== Pseudomonas aeruginosa PA14_54810 (YkuD domain-containing protein) [A0A0H2Z6J6] ==

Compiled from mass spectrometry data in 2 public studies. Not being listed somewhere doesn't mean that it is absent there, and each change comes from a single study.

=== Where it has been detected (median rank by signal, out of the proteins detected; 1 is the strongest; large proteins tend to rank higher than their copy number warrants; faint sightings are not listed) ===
  cultured cells [rank 1700 of 3400 (2 studies)]

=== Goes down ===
  Pseudomonas aeruginosa UCBPP-PA14 cells in MOPS minimal medium; 24 h carbon starvation (after nitrogen starvation) vs 48 h nitrogen starvation: 3.2× (n=4)
  Pseudomonas aeruginosa UCBPP-PA14 cells in MOPS minimal medium; nutrient-replete growth vs 48 h nitrogen starvation: 7× (n=4)